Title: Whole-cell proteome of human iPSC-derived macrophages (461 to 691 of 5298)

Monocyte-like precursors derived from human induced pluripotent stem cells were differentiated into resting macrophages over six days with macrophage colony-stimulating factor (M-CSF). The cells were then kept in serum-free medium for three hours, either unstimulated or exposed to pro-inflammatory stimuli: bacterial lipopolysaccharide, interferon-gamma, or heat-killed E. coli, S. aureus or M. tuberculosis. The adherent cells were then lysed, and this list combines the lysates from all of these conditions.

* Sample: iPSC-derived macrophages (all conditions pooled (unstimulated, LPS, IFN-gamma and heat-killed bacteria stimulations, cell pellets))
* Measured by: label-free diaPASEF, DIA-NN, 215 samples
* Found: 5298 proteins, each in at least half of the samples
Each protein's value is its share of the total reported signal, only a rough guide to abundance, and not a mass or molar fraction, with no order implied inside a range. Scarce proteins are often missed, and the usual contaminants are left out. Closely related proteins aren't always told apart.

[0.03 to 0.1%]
* ACADVL
* ACSL1
* ALDH16A1
* ANP32B
* ANXA11
* ANXA7
* AP2M1
* ARMC10
* ARSB
* ATL3
* ATP5F1EP2
* ATP6V0D1
* ATP6V1H
* BCAT1
* BIN1
* CAPN1
* CASP1
* CCT2
* CCT6A
* CD163
* CEPT1
* CLTA
* COPB2
* COQ6
* CORO7
* COX6C
* CSF1R
* DBNL
* DDX3X
* DLD
* DPP7
* DRG1
* DUSP3
* ENO2
* ERLIN2
* ESD
* EWSR1
* FAU
* FCGRT
* FH
* FKBP2
* FLOT2
* FOLR2
* GET3
* GLRX3
* GRB2
* GSS
* HCK
* HDGF
* HK1
* HMGB1
* HNRNPL
* HNRNPUL2
* HSD17B12
* IGF2BP1
* IVD
* KHDRBS1
* KHSRP
* KIF5B
* KRT8
* LAMP2
* LGALS3
* LMAN2
* LRPPRC
* LYPLA1
* MAPK1
* MAPRE1
* MAT2A
* ME2
* MTDH
* NACA
* NAPA
* NARS1
* NDUFV2
* NHERF1
* NIBAN2
* NIN
* NONO
* NPM1
* NRAS
* OSTF1
* OXSR1
* PAK2
* PCMT1
* PDCD6IP
* PGLS
* PLEK
* PLIN3
* POTEI
* PPP2R1A
* PPT1
* PSMA2
* PSMA4
* PSMB1
* PSMC5
* PSMD11
* PSMD9
* PTBP1
* PTPN6
* PTPRC
* PTPRE
* RAB31
* RALY
* RAPH1
* RARS1
* RBBP4
* RHOC
* RPL10
* RPL18
* RPL21
* RPL34
* RPL35
* RPL8
* RPS11
* RPS27L
* RPS29
* RPS5
* RRBP1
* RSU1
* RTN4
* S100A10
* SCAMP2
* SCARB2
* SDHB
* SERBP1
* SERPINB9
* SGPL1
* SHMT2
* SLC25A6
* SLC3A2
* SND1
* SNRPD3
* SNX1
* SNX6
* SRM
* SRSF2
* SSB
* SSBP1
* SSR1
* ST13
* STAT1
* STOM
* STX7
* TLR2
* TPT1
* TUBB6
* TWF2
* TXNDC12
* U2AF2
* UBE2V1
* UGGT1
* UQCRC2
* UQCRFS1
* USP14
* VASP
* VAV1
* VDAC3
* XRCC4
* XRCC5
* XRCC6
* YARS1
* YBX1

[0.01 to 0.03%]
* ACAT2
* ACP2
* APOBR
* ARPC5L
* ATIC
* ATP5MF
* C11orf54
* CAND1
* CCT4
* CCT5
* CD63
* CDV3
* CIRBP
* CRKL
* DCTN2
* DNAJB11
* DNM1L
* DYNC1H1
* EIF3J
* ELMO2
* EPB41L3
* ERP44
* FCGR2A
* FDPS
* FMNL1
* G6PD
* GCA
* GM2A
* GMFG
* GSTK1
* HPRT1
* HSD17B10
* HSPH1
* IFIT2
* IQGAP2
* LAPTM5
* LGALS9
* MIF
* MT-CO2
* MTCH2
* MTHFD1
* NAP1L4
* PA2G4
* PARP1
* PDHB
* PGM2
* PSMA1
* PSMC1
* PSMC3
* PYCARD
* RAB10
* RAB18
* RGS10
* RNASE6
* RPL18A
* RPS27
* RUVBL1
* S100A8
* SDCBP
* SEC23B
* SEC24C
* SH3BGRL3
* SNRPN
* SRSF1
* SSH3
* SUMO2
* UBE2I
* VPS29
* WDR44